# NCU03543 (Autophagy-related protein 27), Neurospora crassa

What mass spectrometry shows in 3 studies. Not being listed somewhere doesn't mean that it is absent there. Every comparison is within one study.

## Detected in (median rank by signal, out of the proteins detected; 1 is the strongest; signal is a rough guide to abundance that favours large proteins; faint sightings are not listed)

- mycelium; #1500 of 3600 (1 study)
- conidia; #1800 of 3600 (1 study)
- cultured cells; #1700 of 3200 (2 studies)